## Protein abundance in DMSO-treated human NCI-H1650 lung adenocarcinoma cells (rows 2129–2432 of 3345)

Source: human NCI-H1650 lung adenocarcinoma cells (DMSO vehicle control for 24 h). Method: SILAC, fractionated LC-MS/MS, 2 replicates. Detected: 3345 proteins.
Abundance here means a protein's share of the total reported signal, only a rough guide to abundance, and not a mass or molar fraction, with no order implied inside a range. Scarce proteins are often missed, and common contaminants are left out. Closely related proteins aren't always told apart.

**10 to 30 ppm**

| gene | protein |
| --- | --- |
| ABCF3 | ATP-binding cassette sub-family F member 3 |
| ABHD12 | Lysophosphatidylserine lipase ABHD12 |
| ACSL1 | Long-chain-fatty-acid--CoA ligase 1 |
| ACTR1B | Beta-centractin |
| ADA | Adenosine deaminase |
| ADGRE5 | Adhesion G protein-coupled receptor E5 |
| AGFG1 | Arf-GAP domain and FG repeat-containing protein 1 |
| AKR1B10 | Aldo-keto reductase family 1 member B10 |
| ANO6 | Anoctamin-6 |
| AP3D1 | AP-3 complex subunit delta-1 |
| ARFGAP3 | ADP-ribosylation factor GTPase-activating protein 3 |
| ARSK | Arylsulfatase K |
| ATG3 | Ubiquitin-like-conjugating enzyme ATG3 |
| ATG4B | Cysteine protease ATG4B |
| ATP5MJ | ATP synthase F(0) complex subunit j, mitochondrial |
| ATP6V1H | V-type proton ATPase subunit H |
| AURKA | Aurora kinase A |
| BABAM2 | BRISC and BRCA1-A complex member 2 |
| BGN | Biglycan |
| BIRC6 | Dual E2 ubiquitin-conjugating enzyme/E3 ubiquitin-protein ligase BIRC6 |
| BST2 | Bone marrow stromal antigen 2 |
| BTAF1 | TATA-binding protein-associated factor 172 |
| BTF3L4 | Transcription factor BTF3 homolog 4 |
| C3 | Complement C3 |
| C9orf78 | Splicing factor C9orf78 |
| CALCOCO2 | Calcium-binding and coiled-coil domain-containing protein 2 |
| CAMK2G | Calcium/calmodulin-dependent protein kinase type II subunit gamma |
| CASP7 | Caspase-7 |
| CD55 | Complement decay-accelerating factor |
| CD81 | CD81 antigen |
| CDH1 | Cadherin-1 |
| CDK12 | Cyclin-dependent kinase 12 |
| CDKN2AIPNL | CDKN2AIP N-terminal-like protein |
| CELF2 | CUGBP Elav-like family member 2 |
| CETN2 | Centrin-2 |
| CFDP1 | Craniofacial development protein 1 |
| CHMP3 | Charged multivesicular body protein 3 |
| CKS2 | Cyclin-dependent kinases regulatory subunit 2 |
| CLPB | Mitochondrial disaggregase |
| CNOT9 | CCR4-NOT transcription complex subunit 9 |
| CNPY3 | Protein canopy homolog 3 |
| COL3A1 | Collagen alpha-1(III) chain |
| COMMD8 | COMM domain-containing protein 8 |
| COX6C | Cytochrome c oxidase subunit 6C |
| CPSF1 | Cleavage and polyadenylation specificity factor subunit 1 |
| CPSF2 | Cleavage and polyadenylation specificity factor subunit 2 |
| CRELD2 | Protein disulfide isomerase CRELD2 |
| CSK | Tyrosine-protein kinase CSK |
| CSPG4 | Chondroitin sulfate proteoglycan 4 |
| CTDSPL2 | CTD small phosphatase-like protein 2 |
| CTSL | Procathepsin L |
| CWC27 | Spliceosome-associated protein CWC27 homolog |
| DCAF13 | DDB1- and CUL4-associated factor 13 |
| DCTN4 | Dynactin subunit 4 |
| DCTPP1 | dCTP pyrophosphatase 1 |
| DDX20 | Probable ATP-dependent RNA helicase DDX20 |
| DHFR | Dihydrofolate reductase |
| DHPS | Deoxyhypusine synthase |
| DHX29 | ATP-dependent RNA helicase DHX29 |
| DHX30 | ATP-dependent RNA helicase DHX30 |
| DHX36 | ATP-dependent DNA/RNA helicase DHX36 |
| DHX38 | Pre-mRNA-splicing factor ATP-dependent RNA helicase PRP16 |
| DNAJC5 | DnaJ homolog subfamily C member 5 |
| DNM1 | Dynamin-1 |
| DST | Dystonin |
| DUSP12 | Dual specificity protein phosphatase 12 |
| DYNLL2 | Dynein light chain 2, cytoplasmic |
| EIF1B | Eukaryotic translation initiation factor 1b |
| EIF4A2 | Eukaryotic initiation factor 4A-II |
| EMC8 | ER membrane protein complex subunit 8 |
| ENOPH1 | Enolase-phosphatase E1 |
| EPS15 | Epidermal growth factor receptor substrate 15 |
| ERC1 | ELKS/Rab6-interacting/CAST family member 1 |
| ERGIC1 | Endoplasmic reticulum-Golgi intermediate compartment protein 1 |
| ESYT2 | Extended synaptotagmin-2 |
| EXOC1 | Exocyst complex component 1 |
| EXOC6B | Exocyst complex component 6B |
| EXOSC3 | Exosome complex component RRP40 |
| EXOSC5 | Exosome complex component RRP46 |
| FAH | Fumarylacetoacetase |
| FAHD1 | Oxaloacetate tautomerase FAHD1, mitochondrial |
| FBN1 | Fibrillin-1 |
| FIS1 | Mitochondrial fission 1 protein |
| FKBP8 | Peptidyl-prolyl cis-trans isomerase FKBP8 |
| FLOT2 | Flotillin-2 |
| FSTL1 | Follistatin-related protein 1 |
| GLMN | Glomulin |
| GLYR1 | Cytokine-like nuclear factor N-PAC |
| GMPPA | Mannose-1-phosphate guanylyltransferase regulatory subunit alpha |
| GMPPB | Mannose-1-phosphate guanylyltransferase catalytic subunit beta |
| GNAO1 | Guanine nucleotide-binding protein G(o) subunit alpha |
| GNE | Bifunctional UDP-N-acetylglucosamine 2-epimerase/N-acetylmannosamine kinase |
| GOLGA2 | Golgin subfamily A member 2 |
| GPX1 | Glutathione peroxidase 1 |
| GREM2 | Gremlin-2 |
| GSK3A | Glycogen synthase kinase-3 alpha |
| GTF2E1 | General transcription factor IIE subunit 1 |
| GTF2F2 | General transcription factor IIF subunit 2 |
| GTPBP1 | GTP-binding protein 1 |
| HEATR5A | HEAT repeat-containing protein 5A |
| HECTD1 | E3 ubiquitin-protein ligase HECTD1 |
| HERC2 | E3 ubiquitin-protein ligase HERC2 |
| HIGD2A | HIG1 domain family member 2A, mitochondrial |
| HK2 | Hexokinase-2 |
| HMBS | Porphobilinogen deaminase |
| HSF1 | Heat shock factor protein 1 |
| HSPB8 | Heat shock protein beta-8 |
| HSPG2 | Basement membrane-specific heparan sulfate proteoglycan core protein |
| ICAM1 | Intercellular adhesion molecule 1 |
| IMPACT | Protein IMPACT |
| INF2 | Inverted formin-2 |
| INPPL1 | Phosphatidylinositol 3,4,5-trisphosphate 5-phosphatase 2 |
| IPO8 | Importin-8 |
| ITGA4 | Integrin alpha-4 |
| IWS1 | Protein IWS1 homolog |
| KANK2 | KN motif and ankyrin repeat domain-containing protein 2 |
| LACTB2 | Endoribonuclease LACTB2 |
| LPCAT1 | Lysophosphatidylcholine acyltransferase 1 |
| LRRC40 | Leucine-rich repeat-containing protein 40 |
| LSM1 | U6 snRNA-associated Sm-like protein LSm1 |
| LYAR | Cell growth-regulating nucleolar protein |
| MACROH2A2 | Core histone macro-H2A.2 |
| MAP7D1 | MAP7 domain-containing protein 1 |
| MAPK3 | Mitogen-activated protein kinase 3 |
| MCU | Calcium uniporter protein, mitochondrial |
| MFAP1 | Microfibrillar-associated protein 1 |
| MKLN1 | Muskelin |
| MLF2 | Myeloid leukemia factor 2 |
| MON2 | Protein MON2 homolog |
| MPHOSPH10 | U3 small nucleolar ribonucleoprotein protein MPP10 |
| MPP1 | 55 kDa erythrocyte membrane protein |
| MPRIP | Myosin phosphatase Rho-interacting protein |
| MRPL39 | Large ribosomal subunit protein mL39 |
| MRPL4 | Large ribosomal subunit protein uL4m |
| MRPL44 | Large ribosomal subunit protein mL44 |
| MTMR2 | Phosphatidylinositol-3,5-bisphosphate 3-phosphatase MTMR2 |
| MYEF2 | Myelin expression factor 2 |
| NDUFA13 | NADH dehydrogenase [ubiquinone] 1 alpha subcomplex subunit 13 |
| NDUFA9 | NADH dehydrogenase [ubiquinone] 1 alpha subcomplex subunit 9, mitochondrial |
| NDUFAF2 | NADH dehydrogenase [ubiquinone] 1 alpha subcomplex assembly factor 2 |
| NDUFB6 | NADH dehydrogenase [ubiquinone] 1 beta subcomplex subunit 6 |
| NDUFV2 | NADH dehydrogenase [ubiquinone] flavoprotein 2, mitochondrial |
| NEDD1 | Protein NEDD1 |
| NEK7 | Serine/threonine-protein kinase Nek7 |
| NEXN | Nexilin |
| NFXL1 | NF-X1-type zinc finger protein NFXL1 |
| NFYC | Nuclear transcription factor Y subunit gamma |
| NLE1 | Notchless protein homolog 1 |
| NME1 | Nucleoside diphosphate kinase A |
| NOL10 | Nucleolar protein 10 |
| NOP16 | Nucleolar protein 16 |
| NP_001186032.1 | NT5C1B-RDH14 protein isoform 1 |
| NP_115727.4 | 39S ribosomal protein L45, mitochondrial |
| NP_115949.3 | serine/threonine-protein phosphatase 4 regulatory subunit 3A |
| NSA2 | Ribosome biogenesis protein NSA2 homolog |
| NUCB2 | Nucleobindin-2 |
| NUP133 | Nuclear pore complex protein Nup133 |
| NXT1 | NTF2-related export protein 1 |
| OGFOD1 | Prolyl 3-hydroxylase OGFOD1 |
| OGFR | Opioid growth factor receptor |
| PAM16 | Mitochondrial import inner membrane translocase subunit TIM16 |
| PAPOLA | Poly(A) polymerase alpha |
| PARD3 | Partitioning defective 3 homolog |
| PBK | Lymphokine-activated killer T-cell-originated protein kinase |
| PDCD4 | Programmed cell death protein 4 |
| PDS5B | Sister chromatid cohesion protein PDS5 homolog B |
| PHF6 | PHD finger protein 6 |
| PIGT | GPI-anchor transamidase component PIGT |
| PNO1 | RNA-binding protein PNO1 |
| PNP | Purine nucleoside phosphorylase |
| POLE | DNA polymerase epsilon catalytic subunit A |
| POLR1G | DNA-directed RNA polymerase I subunit RPA34 |
| POLR2I | DNA-directed RNA polymerase II subunit RPB9 |
| POMP | Proteasome maturation protein |
| POSTN | Periostin |
| PPAT | Amidophosphoribosyltransferase |
| PPIE | Peptidyl-prolyl cis-trans isomerase E |
| PPM1B | Protein phosphatase 1B |
| PPP2R5C | Serine/threonine-protein phosphatase 2A 56 kDa regulatory subunit gamma isoform |
| PPP3R1 | Calcineurin subunit B type 1 |
| PPP4R1 | Serine/threonine-protein phosphatase 4 regulatory subunit 1 |
| PRRC2A | Protein PRRC2A |
| PRRC2B | Protein PRRC2B |
| PSME3IP1 | PSME3-interacting protein |
| PSME4 | Proteasome activator complex subunit 4 |
| PTP4A2/PTP4A1 | Protein tyrosine phosphatase type IVA 2 |
| PWP2 | Periodic tryptophan protein 2 homolog |
| QRICH1 | Transcriptional regulator QRICH1 |
| QSOX2 | Sulfhydryl oxidase 2 |
| RAB3GAP2 | Rab3 GTPase-activating protein non-catalytic subunit |
| RAD23A | UV excision repair protein RAD23 homolog A |
| RBM10 | RNA-binding protein 10 |
| RELA | Transcription factor p65 |
| REXO4 | RNA exonuclease 4 |
| RHOG | Rho-related GTP-binding protein RhoG |
| RIDA | 2-iminobutanoate/2-iminopropanoate deaminase |
| RNASEH2A | Ribonuclease H2 subunit A |
| RPL36A/RPL36AL | Large ribosomal subunit protein eL42 |
| RPS6KA3 | Ribosomal protein S6 kinase alpha-3 |
| RRAS | Ras-related protein R-Ras |
| RTCA | RNA 3'-terminal phosphate cyclase |
| RUFY1 | RUN and FYVE domain-containing protein 1 |
| S100A2 | Protein S100-A2 |
| SCAF8 | SR-related and CTD-associated factor 8 |
| SCYL1 | N-terminal kinase-like protein |
| SCYL2 | SCY1-like protein 2 |
| SELENOF | Selenoprotein F |
| SELENOM | Selenoprotein M |
| SHCBP1 | SHC SH2 domain-binding protein 1 |
| SLC25A1 | Tricarboxylate transport protein, mitochondrial |
| SLC25A10 | Mitochondrial dicarboxylate carrier |
| SLTM | SAFB-like transcription modulator |
| SMAD2/SMAD3 | Mothers against decapentaplegic homolog 2 |
| SMARCAD1 | SWI/SNF-related matrix-associated actin-dependent regulator of chromatin subfamily A containing DEAD/H box 1 |
| SMNDC1 | Survival of motor neuron-related-splicing factor 30 |
| SNTB2 | Beta-2-syntrophin |
| SNX4 | Sorting nexin-4 |
| SPAG7 | Sperm-associated antigen 7 |
| SPC25 | Kinetochore protein Spc25 |
| SRP19 | Signal recognition particle 19 kDa protein |
| SRSF4 | Serine/arginine-rich splicing factor 4 |
| SSNA1 | Microtubule nucleation factor SSNA1 |
| TAOK3 | Serine/threonine-protein kinase TAO3 |
| TAX1BP3 | Tax1-binding protein 3 |
| TBCD | Tubulin-specific chaperone D |
| TGOLN2 | Trans-Golgi network integral membrane protein 2 |
| THOC3 | THO complex subunit 3 |
| THOP1 | Thimet oligopeptidase |
| THUMPD1 | THUMP domain-containing protein 1 |
| THUMPD3 | tRNA (guanine(6)-N(2))-methyltransferase THUMP3 |
| TIMP3 | Metalloproteinase inhibitor 3 |
| TM9SF2 | Transmembrane 9 superfamily member 2 |
| TMED3 | Transmembrane emp24 domain-containing protein 3 |
| TMED4 | Transmembrane emp24 domain-containing protein 4 |
| TNFAIP2 | Tumor necrosis factor alpha-induced protein 2 |
| TOMM6 | Mitochondrial import receptor subunit TOM6 homolog |
| TRIM32 | E3 ubiquitin-protein ligase TRIM32 |
| TRIP10 | Cdc42-interacting protein 4 |
| TRIR | Telomerase RNA component interacting RNase |
| TSFM | Elongation factor Ts, mitochondrial |
| TTC4 | Tetratricopeptide repeat protein 4 |
| UBQLN4 | Ubiquilin-4 |
| UBR5 | E3 ubiquitin-protein ligase UBR5 |
| UFL1 | E3 UFM1-protein ligase 1 |
| UTP14A | U3 small nucleolar RNA-associated protein 14 homolog A |
| VCAN | Versican core protein |
| VIRMA | Protein virilizer homolog |
| VPS25 | Vacuolar protein-sorting-associated protein 25 |
| VPS28 | Vacuolar protein sorting-associated protein 28 homolog |
| WASF2 | Actin-binding protein WASF2 |
| WDR3 | WD repeat-containing protein 3 |
| WDR4 | tRNA (guanine-N(7)-)-methyltransferase non-catalytic subunit WDR4 |
| WIPI2 | WD repeat domain phosphoinositide-interacting protein 2 |
| WNK1 | Serine/threonine-protein kinase WNK1 |
| WWC2 | Protein WWC2 |
| XAB2 | Pre-mRNA-splicing factor SYF1 |
| YLPM1 | YLP motif-containing protein 1 |
| ZFP91 | E3 ubiquitin-protein ligase ZFP91 |
| ZFPL1 | Zinc finger protein-like 1 |
| ZNF428 | Zinc finger protein 428 |
| ZRANB2 | Zinc finger Ran-binding domain-containing protein 2 |

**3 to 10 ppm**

| gene | name |
| --- | --- |
| ADNP | Activity-dependent neuroprotector homeobox protein |
| ARRB1 | Beta-arrestin-1 |
| ASPH | Aspartyl/asparaginyl beta-hydroxylase |
| COL4A1 | Collagen alpha-1(IV) chain |
| DDR2 | Discoidin domain-containing receptor 2 |
| DIABLO | Diablo IAP-binding mitochondrial protein |
| DNAJB2 | DnaJ homolog subfamily B member 2 |
| EIF2B2 | Translation initiation factor eIF2B subunit beta |
| EXOSC7 | Exosome complex component RRP42 |
| EXOSC9 | Exosome complex component RRP45 |
| GBA1 | Lysosomal acid glucosylceramidase |
| GLIPR1 | Glioma pathogenesis-related protein 1 |
| GNB4 | Guanine nucleotide-binding protein subunit beta-4 |
| GNL1 | Guanine nucleotide-binding protein-like 1 |
| HEXA | Beta-hexosaminidase subunit alpha |
| IER3IP1 | Immediate early response 3-interacting protein 1 |
| LSM6 | U6 snRNA-associated Sm-like protein LSm6 |
| MRPL22 | Large ribosomal subunit protein uL22m |
| MRPL28 | Large ribosomal subunit protein bL28m |
| MRPS16 | Small ribosomal subunit protein bS16m |
| NCAPD3 | Condensin-2 complex subunit D3 |
| NCBP2 | Nuclear cap-binding protein subunit 2 |
| NDUFS6 | NADH dehydrogenase [ubiquinone] iron-sulfur protein 6, mitochondrial |
| NUP188 | Nucleoporin NUP188 |
| PLXNB2 | Plexin-B2 |
| POLD1 | DNA polymerase delta catalytic subunit |
| PRPSAP2 | Phosphoribosyl pyrophosphate synthase-associated protein 2 |
| PSMB9 | Proteasome subunit beta type-9 |
| PTPN12 | Tyrosine-protein phosphatase non-receptor type 12 |
| QNG1 | Queuosine 5'-phosphate N-glycosylase/hydrolase |
| RAB32 | Ras-related protein Rab-32 |
| RPAP3 | RNA polymerase II-associated protein 3 |
| RPP30 | Ribonuclease P protein subunit p30 |
| SEC61B | Protein transport protein Sec61 subunit beta |
| SREK1 | Splicing regulatory glutamine/lysine-rich protein 1 |
| TAOK2 | Serine/threonine-protein kinase TAO2 |
| TJP2 | Tight junction protein 2 |
| TSEN34 | tRNA-splicing endonuclease subunit Sen34 |
| TSG101 | Tumor susceptibility gene 101 protein |
| TTLL12 | Tubulin--tyrosine ligase-like protein 12 |
| UBE4A | Ubiquitin conjugation factor E4 A |
| ZC3H14 | Zinc finger CCCH domain-containing protein 14 |
| ZC3HAV1L | Zinc finger CCCH-type antiviral protein 1-like |